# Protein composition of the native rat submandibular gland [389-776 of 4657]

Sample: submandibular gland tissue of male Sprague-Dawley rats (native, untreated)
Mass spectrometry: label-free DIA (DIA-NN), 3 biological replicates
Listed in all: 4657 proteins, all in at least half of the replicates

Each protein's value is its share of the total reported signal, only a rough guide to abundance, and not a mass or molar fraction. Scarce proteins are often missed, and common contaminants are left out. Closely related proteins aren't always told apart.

rank,symbol,description,share (%)
389,Ptges3,Prostaglandin E synthase 3,0.04
390,Ube2d3,Ubiquitin-conjugating enzyme E2 D3,0.04
391,Arf3/Arf1/Arf2,ADP-ribosylation factor 3,0.04
392,Rpl10,Large ribosomal subunit protein uL16,0.04
393,Glo1,Lactoylglutathione lyase,0.04
394,A1m,Alpha-1-macroglobulin,0.04
395,ENSRNOG00000063280,Small ribosomal subunit protein uS5 C-terminal domain-containing protein,0.039
396,Acly,ATP-citrate synthase,0.039
397,Eif3h,Eukaryotic translation initiation factor 3 subunit H,0.039
398,Samm50,Sorting and assembly machinery component 50 homolog,0.039
399,Got1,"Aspartate aminotransferase, cytoplasmic",0.039
400,Npm1,Nucleophosmin,0.038
401,Tfg,Trafficking from ER to golgi regulator,0.038
402,Naca,Nascent polypeptide associated complex subunit alpha,0.038
403,S100a6,Protein S100-A6,0.038
404,Copg1,Coatomer subunit gamma-1,0.038
405,Cd47,Leukocyte surface antigen CD47,0.037
406,Mogs,Mannosyl-oligosaccharide glucosidase,0.037
407,Pdlim1,PDZ and LIM domain protein 1,0.037
408,Rps12,Small ribosomal subunit protein eS12,0.037
409,Aldh1l1,Cytosolic 10-formyltetrahydrofolate dehydrogenase,0.037
410,Hspa4,Heat shock 70 kDa protein 4,0.037
411,Prrc1,Protein PRRC1,0.037
412,Rps27,Small ribosomal subunit protein eS27,0.037
413,Immt,MICOS complex subunit Mic60,0.036
414,Acadm,"Medium-chain specific acyl-CoA dehydrogenase, mitochondrial",0.036
415,H4f3,"H1.3 linker histone, cluster member",0.036
416,Psat1,Phosphoserine aminotransferase,0.036
417,C3,Complement C3,0.036
418,Ddx5,Probable ATP-dependent RNA helicase DDX5,0.036
419,Fbn1,Fibrillin-1,0.036
420,Asap2,"ArfGAP with SH3 domain, ankyrin repeat and PH domain 2",0.035
421,Atp5pf,"ATP synthase peripheral stalk subunit F6, mitochondrial",0.035
422,Fetub,Fetuin-B,0.035
423,Rps23,Small ribosomal subunit protein uS12,0.035
424,Lcp1,Lymphocyte cytosolic protein 1,0.035
425,H2az1,Histone H2A.Z,0.035
426,Actn1,Alpha-actinin-1,0.035
427,Srsf3,Serine and arginine rich splicing factor 3,0.035
428,Wdr1,WD repeat-containing protein 1,0.035
429,Psma1,Proteasome subunit alpha type-1,0.035
430,Uso1,General vesicular transport factor p115,0.035
431,Ndufa13,NADH dehydrogenase [ubiquinone] 1 alpha subcomplex subunit 13,0.035
432,Acss1,Acetyl-coenzyme A synthetase,0.035
433,Myh10,Myosin-10,0.034
434,Cmpk1,UMP-CMP kinase,0.034
435,Actr3,Actin-related protein 3,0.034
436,Pcbp2,Poly(rC) binding protein 2,0.034
437,Capza2,F-actin-capping protein subunit alpha-2,0.034
438,Arl1,ADP-ribosylation factor-like protein 1,0.034
439,Rpl36a,Large ribosomal subunit protein eL42,0.034
440,Ctsb,Cathepsin B,0.034
441,Col3a1,Collagen alpha-1(III) chain,0.034
442,Echs1,"Enoyl-CoA hydratase, mitochondrial",0.034
443,Ufm1,Ubiquitin-fold modifier 1,0.034
444,Ibtk,Inhibitor of Bruton tyrosine kinase,0.034
445,Arf6,ADP-ribosylation factor 6,0.034
446,Adh1,Alcohol dehydrogenase 1,0.034
447,Tst,Thiosulfate sulfurtransferase,0.034
448,Uggt1,UDP-glucose:glycoprotein glucosyltransferase 1,0.034
449,Glod4,Glyoxalase domain-containing protein 4,0.033
450,Ap1b1,AP-1 complex subunit beta-1,0.033
451,Ube2n,Ubiquitin-conjugating enzyme E2 N,0.033
452,Atp5f1e,"ATP synthase F(1) complex subunit epsilon, mitochondrial",0.033
453,Pdhb,"Pyruvate dehydrogenase E1 component subunit beta, mitochondrial",0.033
454,Eif3g,Eukaryotic translation initiation factor 3 subunit G,0.033
455,Hsp90aa1,Heat shock protein HSP 90-alpha,0.033
456,Cap1,Adenylyl cyclase-associated protein 1,0.033
457,Pgm2,Phosphoglucomutase 2,0.033
458,Nid1,Nidogen 1,0.033
459,Pc,"Pyruvate carboxylase, mitochondrial",0.033
460,Dbi,Acyl-CoA-binding protein,0.033
461,Arg1,Arginase-1,0.033
462,Cdh1,Cadherin-1,0.033
463,Ptms,Parathymosin,0.033
464,C8h11orf54,Similar to human chromosome 11 open reading frame 54,0.033
465,Pccb,"Propionyl-CoA carboxylase beta chain, mitochondrial",0.033
466,Ehd4,EH-domain containing 4,0.032
467,Gfpt1,Glutamine--fructose-6-phosphate aminotransferase [isomerizing] 1,0.032
468,Vapa,Vesicle-associated membrane protein-associated protein A,0.032
469,Rpl24,Large ribosomal subunit protein eL24,0.032
470,Hexb,Beta-hexosaminidase subunit beta,0.032
471,Ptbp1,Polypyrimidine tract-binding protein 1,0.032
472,Fgb,Fibrinogen beta chain,0.032
473,Pon2,Serum paraoxonase/arylesterase 2,0.032
474,Ube2v2,Ubiquitin-conjugating enzyme E2 variant 2,0.032
475,Apoa4,Apolipoprotein A-IV,0.032
476,Tsnax,Translin-associated protein X,0.032
477,Dpep1,Dipeptidase 1,0.032
478,Farsb,Phenylalanine--tRNA ligase beta subunit,0.032
479,Pcp4,Calmodulin regulator protein PCP4,0.032
480,Uba1,Ubiquitin-like modifier-activating enzyme 1,0.032
481,B4galt5,"Beta-1,4-galactosyltransferase",0.032
482,Bdh1,"D-beta-hydroxybutyrate dehydrogenase, mitochondrial",0.032
483,Mpst,3-mercaptopyruvate sulfurtransferase,0.032
484,Anp32a,Acidic leucine-rich nuclear phosphoprotein 32 family member A,0.032
485,Grhpr,Glyoxylate reductase/hydroxypyruvate reductase,0.031
486,Cox5a,"Cytochrome c oxidase subunit 5A, mitochondrial",0.031
487,Maoa,Amine oxidase [flavin-containing] A,0.031
488,Rpl22,Large ribosomal subunit protein eL22,0.031
489,Dsp,Desmoplakin,0.031
490,Hk1,Hexokinase-1,0.031
491,Naxe,NAD(P)H-hydrate epimerase,0.031
492,Slc25a11,Mitochondrial 2-oxoglutarate/malate carrier protein,0.031
493,Rab5a,Ras-related protein Rab-5A,0.031
494,Magt1,Dolichyl-diphosphooligosaccharide--protein glycosyltransferase subunit MAGT1,0.031
495,Ppa1,inorganic diphosphatase,0.031
496,Eif4g1,Eukaryotic translation initiation factor 4 gamma 1,0.031
497,Eif3a,Eukaryotic translation initiation factor 3 subunit A,0.031
498,Rhoa,Transforming protein RhoA,0.031
499,Eif4h,Eukaryotic translation initiation factor 4H,0.031
500,Rtn3,Reticulon-3,0.03
501,Ndufv1,"NADH dehydrogenase [ubiquinone] flavoprotein 1, mitochondrial",0.03
502,Hadh,"Hydroxyacyl-coenzyme A dehydrogenase, mitochondrial",0.03
503,Sri,ADAM metallopeptidase domain 22,0.03
504,Plec,Plectin,0.03
505,Qars1,Glutamine--tRNA ligase,0.03
506,Gc,Vitamin D-binding protein,0.03
507,Anxa6,Annexin A6,0.03
508,Lamc1,Laminin subunit gamma-1,0.03
509,Hid1,HID1 domain containing,0.03
510,Eef1b2,Elongation factor 1-beta,0.03
511,Tbc1d9b,TBC1 domain family member 9B,0.03
512,Galnt7,N-acetylgalactosaminyltransferase 7,0.029
513,Tmed7,Transmembrane emp24 domain-containing protein 7,0.029
514,Rpl28,Large ribosomal subunit protein eL28,0.029
515,Eppk1,Epiplakin 1,0.029
516,Prdx3,"Thioredoxin-dependent peroxide reductase, mitochondrial",0.029
517,Pgam1,Phosphoglycerate mutase 1,0.029
518,Gpd1,"Glycerol-3-phosphate dehydrogenase [NAD(+)], cytoplasmic",0.029
519,Esd,S-formylglutathione hydrolase,0.029
520,Cfl1,Cofilin-1,0.029
521,Srsf5,Serine/arginine-rich splicing factor 5,0.029
522,Snrpb/Snrpn,Small nuclear ribonucleoprotein-associated protein B,0.029
523,AABR07016623.1,Large ribosomal subunit protein eL28,0.029
524,Aldh1a1,Aldehyde dehydrogenase 1A1,0.029
525,Slc25a12,"Electrogenic aspartate/glutamate antiporter SLC25A12, mitochondrial",0.029
526,Mesd,LRP chaperone MESD,0.029
527,Stim1,Stromal interaction molecule 1,0.029
528,Hrg,Histidine-rich glycoprotein,0.029
529,Erp29,Endoplasmic reticulum resident protein 29,0.029
530,Vamp2,Vesicle-associated membrane protein 2,0.029
531,Adh5,Alcohol dehydrogenase class-3,0.029
532,Ak2,"Adenylate kinase 2, mitochondrial",0.028
533,Niban2,Protein Niban 2,0.028
534,Fus,Fus RNA binding protein,0.028
535,Acad8,"Isobutyryl-CoA dehydrogenase, mitochondrial",0.028
536,Hnrnpd,Heterogeneous nuclear ribonucleoprotein D0,0.028
537,Dpysl2,Dihydropyrimidinase-related protein 2,0.028
538,Hnrnpm,Heterogeneous nuclear ribonucleoprotein M,0.028
539,Lamb1,Laminin subunit beta-1,0.028
540,Dnpep,Aspartyl aminopeptidase,0.028
541,Ywhaq,14-3-3 protein theta,0.028
542,Iars1,"Isoleucine--tRNA ligase, cytoplasmic",0.028
543,Acaa2,"3-ketoacyl-CoA thiolase, mitochondrial",0.028
544,Sh3bgrl,SH3 domain-binding glutamic acid-rich-like protein 1,0.028
545,Ndufs3,"NADH dehydrogenase [ubiquinone] iron-sulfur protein 3, mitochondrial",0.028
546,Cd44,CD44 antigen,0.027
547,Sec13,Protein SEC13 homolog,0.027
548,Cept1,Choline/ethanolaminephosphotransferase 1,0.027
549,Serbp1,SERPINE1 mRNA-binding protein 1,0.027
550,Smarcc2,"SWI/SNF related, matrix associated, actin dependent regulator of chromatin, subfamily c, member 2",0.027
551,Col4a2,Collagen type IV alpha 2 chain,0.027
552,Klk1c6,tissue kallikrein,0.027
553,Slc38a10,Solute carrier family 38 member 10,0.027
554,Cdc42,Cell division control protein 42 homolog,0.027
555,Pck2,phosphoenolpyruvate carboxykinase (GTP),0.027
556,Fbl,rRNA 2'-O-methyltransferase fibrillarin,0.027
557,AABR07060872.1,Ig-like domain-containing protein,0.027
558,Trim28,Transcription intermediary factor 1-beta,0.027
559,Mccc2,"Methylcrotonoyl-CoA carboxylase beta chain, mitochondrial",0.027
560,Mlec,Malectin,0.027
561,Elob,Elongin-B,0.026
562,Sars1,"Serine--tRNA ligase, cytoplasmic",0.026
563,Hint2,Histidine triad nucleotide binding protein 2,0.026
564,ENSRNOG00000065543,Histidine kinase/HSP90-like ATPase domain-containing protein,0.026
565,Ezr,Ezrin,0.026
566,Prdx6,Peroxiredoxin-6,0.026
567,Svs6,Seminal vesicle secretory protein 6,0.026
568,Ehd2,EH domain-containing protein 2,0.026
569,Sdhb,"Succinate dehydrogenase [ubiquinone] iron-sulfur subunit, mitochondrial",0.026
570,Itga6,Integrin subunit alpha 6,0.026
571,Sec24d,"SEC24 homolog D, COPII coat complex component",0.026
572,Aldh9a1,4-trimethylaminobutyraldehyde dehydrogenase,0.026
573,Rsu1,Ras suppressor protein 1,0.026
574,Cmas,N-acylneuraminate cytidylyltransferase,0.026
575,Aimp1,Aminoacyl tRNA synthetase complex-interacting multifunctional protein 1,0.025
576,Eln,Elastin,0.025
577,Blvrb,Flavin reductase (NADPH),0.025
578,St13,Hsc70-interacting protein,0.025
579,Ufl1,E3 UFM1-protein ligase 1,0.025
580,Rlc-a,Myosin regulatory light chain RLC-A,0.025
581,Idh1,Isocitrate dehydrogenase [NADP] cytoplasmic,0.025
582,Ddx3y,RNA helicase,0.025
583,Srsf2,Serine/arginine-rich splicing factor 2,0.025
584,Lman1l,Protein ERGIC-53-like,0.025
585,Sar1b,Small COPII coat GTPase SAR1B,0.025
586,Fkbp3,peptidylprolyl isomerase,0.025
587,Mtch2,Mitochondrial carrier homolog 2,0.025
588,Rps29,Small ribosomal subunit protein uS14,0.025
589,Mvp,Major vault protein,0.025
590,Dpp3,Dipeptidyl peptidase 3,0.025
591,Gars1,Glycine--tRNA ligase,0.025
592,Ndufb9,NADH dehydrogenase [ubiquinone] 1 beta subcomplex subunit 9,0.025
593,Pura,Transcriptional activator protein Pur-alpha,0.025
594,Padi2,Protein-arginine deiminase type-2,0.025
595,Cbr1,Carbonyl reductase [NADPH] 1,0.024
596,Vcl,Vinculin,0.024
597,Flnb,Filamin B,0.024
598,B3gnt6,Hexosyltransferase,0.024
599,Hspa2,Heat shock-related 70 kDa protein 2,0.024
600,Hnrnpl,Heterogeneous nuclear ribonucleoprotein L,0.024
601,Hp,Haptoglobin,0.024
602,Ctnnd1,Catenin delta 1,0.024
603,Fabp4,"Fatty acid-binding protein, adipocyte",0.024
604,Tardbp,TAR DNA-binding protein 43,0.024
605,Gatd3a,Glutamine amidotransferase class 1 domain containing 3A,0.024
606,Mapre1,Microtubule-associated protein RP/EB family member 1,0.024
607,Dnajc1,DnaJ homolog subfamily C member 1,0.024
608,Rad23b,UV excision repair protein RAD23 homolog B,0.024
609,Txndc5,protein disulfide-isomerase,0.024
610,Fkbp1a,Peptidyl-prolyl cis-trans isomerase FKBP1A,0.024
611,Ehd3,EH domain-containing protein 3,0.024
612,Cp,Ceruloplasmin,0.024
613,Pacsin2,Protein kinase C and casein kinase substrate in neurons 2 protein,0.024
614,Acadvl,"Very long-chain specific acyl-CoA dehydrogenase, mitochondrial",0.024
615,Rab3d,GTP-binding protein Rab-3D,0.024
616,Cavin1,Caveolae-associated protein 1,0.024
617,Eif3c,Eukaryotic translation initiation factor 3 subunit C,0.024
618,Eprs1,Bifunctional glutamate/proline--tRNA ligase,0.024
619,Mccc1,"Methylcrotonoyl-CoA carboxylase subunit alpha, mitochondrial",0.024
620,Atp5pd,"ATP synthase peripheral stalk subunit d, mitochondrial",0.024
621,Dync1h1,Cytoplasmic dynein 1 heavy chain 1,0.024
622,Ppif,"Peptidyl-prolyl cis-trans isomerase F, mitochondrial",0.024
623,U2surp,U2 snRNP-associated SURP domain containing,0.024
624,Pycr1,Pyrroline-5-carboxylate reductase,0.024
625,Cd82,CD82 antigen,0.024
626,Eif3j,Eukaryotic translation initiation factor 3 subunit J,0.023
627,Hnrnpf,Heterogeneous nuclear ribonucleoprotein F,0.023
628,Cltb,Clathrin light chain B,0.023
629,Ndufs6,"NADH dehydrogenase [ubiquinone] iron-sulfur protein 6, mitochondrial",0.023
630,Epb41l1,Band 4.1-like protein 1,0.023
631,Apoh,Beta-2-glycoprotein 1,0.023
632,Obp3,Alpha-2u globulin PGCL4,0.023
633,Capzb,F-actin-capping protein subunit beta,0.023
634,Crip2,Cysteine-rich protein 2,0.023
635,Mapk9,Mitogen-activated protein kinase 9,0.023
636,Scp2,Sterol carrier protein 2,0.023
637,Mcfd2,Multiple coagulation factor deficiency protein 2 homolog,0.023
638,Vasp,Vasodilator-stimulated phosphoprotein,0.023
639,Anxa4,Annexin A4,0.023
640,Clpp,ATP-dependent Clp protease proteolytic subunit,0.023
641,Serpinc1,Serpin family C member 1,0.023
642,Hnrnpdl,Heterogeneous nuclear ribonucleoprotein D-like,0.023
643,Aprt,Adenine phosphoribosyltransferase,0.023
644,Ube2l3,E2 ubiquitin-conjugating enzyme,0.023
645,Mgst3,Microsomal glutathione S-transferase 3,0.023
646,Postn,Periostin,0.023
647,Ncl,Nucleolin,0.023
648,Slc30a7,Zinc transporter 7,0.023
649,Set,Protein SET,0.023
650,Pmm2,,0.023
651,Cald1,Non-muscle caldesmon,0.023
652,Nfia,Nuclear factor 1 A-type,0.023
653,Dnajc3,DnaJ homolog subfamily C member 3,0.023
654,B4galt1,"Beta-1,4-galactosyltransferase",0.023
655,Hspg2,Basement membrane-specific heparan sulfate proteoglycan core protein,0.023
656,Rpl21,Large ribosomal subunit protein eL21,0.023
657,Sptbn1,Spectrin beta chain,0.023
658,Ndufa10,"NADH dehydrogenase [ubiquinone] 1 alpha subcomplex subunit 10, mitochondrial",0.023
659,Macroh2a1,Core histone macro-H2A.1,0.022
660,Mydgf,Myeloid-derived growth factor,0.022
661,Anxa3,Annexin A3,0.022
662,Pa2g4,Proliferation-associated protein 2G4,0.022
663,Syngr2,Synaptogyrin-2,0.022
664,Clint1,Clathrin interactor 1,0.022
665,H1-5,Histone H1.5,0.022
666,Gsto1,Glutathione S-transferase omega-1,0.022
667,Pycr3,Pyrroline-5-carboxylate reductase 3,0.022
668,Cd2ap,CD2-associated protein,0.022
669,Flnc,Filamin-C,0.022
670,Tm9sf4,Transmembrane 9 superfamily member 4,0.022
671,Eif2s2,Eukaryotic translation initiation factor 2 subunit 2,0.022
672,Ybx3,Y-box-binding protein 3,0.022
673,Rpl37a,Large ribosomal subunit protein eL43,0.022
674,Tmem214,Transmembrane protein 214,0.022
675,Msn,Moesin,0.022
676,Edf1,Endothelial differentiation-related factor 1,0.022
677,Serpinb6a,Serpin B6,0.022
678,Ola1,Obg-like ATPase 1,0.022
679,Ceacam1,Cell adhesion molecule CEACAM1,0.022
680,Fth1,Ferritin heavy chain,0.022
681,Uqcrq,Cytochrome b-c1 complex subunit 8,0.022
682,Pafah1b2,Platelet-activating factor acetylhydrolase IB subunit alpha2,0.022
683,Tanc2,Protein TANC2,0.022
684,Sfxn3,Sideroflexin-3,0.022
685,Dars1,"Aspartate--tRNA ligase, cytoplasmic",0.022
686,Tmem263,Transmembrane protein 263,0.022
687,Ndufa12,NADH dehydrogenase [ubiquinone] 1 alpha subcomplex subunit 12,0.022
688,Etf1,Eukaryotic peptide chain release factor subunit 1,0.022
689,Anxa5,Annexin A5,0.022
690,Ctsa,Carboxypeptidase,0.022
691,Atp8b1,Phospholipid-transporting ATPase IC,0.022
692,Alg3,"Dol-P-Man:Man(5)GlcNAc(2)-PP-Dol alpha-1,3-mannosyltransferase",0.021
693,Mt-atp8,ATP synthase F(0) complex subunit 8,0.021
694,Ddx17,RNA helicase,0.021
695,Nit2,Omega-amidase NIT2,0.021
696,Nit1,Deaminated glutathione amidase,0.021
697,Sec23ip,SEC23-interacting protein,0.021
698,Eif4e,Eukaryotic translation initiation factor 4E,0.021
699,Glud1,"Glutamate dehydrogenase 1, mitochondrial",0.021
700,Decr1,"2,4-dienoyl-CoA reductase [(3E)-enoyl-CoA-producing], mitochondrial",0.021
701,Nono,Non-POU domain-containing octamer-binding protein,0.021
702,Actr2,Actin-related protein 2,0.021
703,Mthfd1,"C-1-tetrahydrofolate synthase, cytoplasmic",0.021
704,Apoo,MICOS complex subunit,0.021
705,Ak3,"GTP:AMP phosphotransferase AK3, mitochondrial",0.021
706,Mavs,Mitochondrial antiviral-signaling protein,0.021
707,Atp6v1a,V-type proton ATPase catalytic subunit A,0.021
708,Psma4,Proteasome subunit alpha type-4,0.021
709,Atp5mk,"ATP synthase F(0) complex subunit k, mitochondrial",0.021
710,Eif3f,Eukaryotic translation initiation factor 3 subunit F,0.021
711,Mia3,MIA SH3 domain ER export factor 3,0.021
712,Pgrmc2,Membrane-associated progesterone receptor component 2,0.021
713,Anxa11,Annexin,0.021
714,Taldo1,Transaldolase,0.021
715,Col14a1,Collagen alpha-1(XIV) chain,0.021
716,Pgam5,"Serine/threonine-protein phosphatase PGAM5, mitochondrial",0.021
717,Ctnna1,Catenin alpha-1,0.021
718,Abce1,ATP binding cassette subfamily E member 1,0.021
719,Ivd,"Isovaleryl-CoA dehydrogenase, mitochondrial",0.021
720,Cma1,Chymase,0.021
721,Rps15a-ps3,,0.021
722,Acadl,"Long-chain specific acyl-CoA dehydrogenase, mitochondrial",0.021
723,Mylk,"Myosin light chain kinase, smooth muscle",0.021
724,Man1b1,"Endoplasmic reticulum mannosyl-oligosaccharide 1,2-alpha-mannosidase",0.02
725,Jmjd7,Bifunctional peptidase and (3S)-lysyl hydroxylase JMJD7,0.02
726,Rnpep,Aminopeptidase B,0.02
727,Nid2,Nidogen-2,0.02
728,Eloc,Elongin-C,0.02
729,Nsf,Vesicle-fusing ATPase,0.02
730,Ywhae,14-3-3 protein epsilon,0.02
731,Uba5,Ubiquitin-like modifier-activating enzyme 5,0.02
732,Eif3b,Eukaryotic translation initiation factor 3 subunit B,0.02
733,Ndufs4,"NADH dehydrogenase [ubiquinone] iron-sulfur protein 4, mitochondrial",0.02
734,G3bp1,Ras GTPase-activating protein-binding protein 1,0.02
735,Crip1,Cysteine-rich protein 1,0.02
736,Kars1,Lysine--tRNA ligase,0.02
737,Gne,Bifunctional UDP-N-acetylglucosamine 2-epimerase/N-acetylmannosamine kinase,0.02
738,Iqgap1,,0.02
739,Sult1c3,Sulfotransferase,0.02
740,Mug5,Murinoglobulin 1 like 1,0.02
741,Itih3,Inter-alpha-trypsin inhibitor heavy chain H3,0.02
742,Cpne3,Copine 3,0.02
743,Tpm2,,0.02
744,Pygb,"Glycogen phosphorylase, brain form",0.02
745,Erlin2,Erlin-2,0.02
746,Psmc1,26S proteasome regulatory subunit 4,0.02
747,Ddx3x,RNA helicase,0.02
748,Cpa3,Mast cell carboxypeptidase A,0.02
749,Calu,Calumenin,0.02
750,Itgb4,Integrin beta-4,0.02
751,Ndufs7,"NADH dehydrogenase [ubiquinone] iron-sulfur protein 7, mitochondrial",0.02
752,Eif4a1,RNA helicase,0.02
753,Pgd,"6-phosphogluconate dehydrogenase, decarboxylating",0.019
754,Mal2,MAL2A,0.019
755,Gdi1,Rab GDP dissociation inhibitor alpha,0.019
756,Sptbn2,"Spectrin beta chain, non-erythrocytic 2",0.019
757,Slc3a2,Amino acid transporter heavy chain SLC3A2,0.019
758,Psma6,Proteasome subunit alpha type-6,0.019
759,Bckdhb,"2-oxoisovalerate dehydrogenase subunit beta, mitochondrial",0.019
760,Fasn,Fatty acid synthase,0.019
761,Mapt,Microtubule-associated protein tau,0.019
762,Gsn,Gelsolin,0.019
763,Aamdc,Mth938 domain-containing protein,0.019
764,Enpep,Glutamyl aminopeptidase,0.019
765,Slc33a1,Acetyl-coenzyme A transporter 1,0.019
766,Stip1,Stress-induced-phosphoprotein 1,0.019
767,Ndufb3,NADH dehydrogenase [ubiquinone] 1 beta subcomplex subunit 3,0.019
768,Btf3l4,Transcription factor BTF3,0.019
769,Cr1l,Complement component receptor 1-like protein,0.019
770,Lmnb2,Lamin B2,0.019
771,Micos13,MICOS complex subunit MIC13,0.019
772,Apoe,Apolipoprotein E,0.019
773,Ap2b1,AP-2 complex subunit beta,0.019
774,Anp32b,Acidic leucine-rich nuclear phosphoprotein 32 family member B,0.019
775,Isyna1,Inositol-3-phosphate synthase 1,0.019
776,Dnm3,Dynamin-3,0.019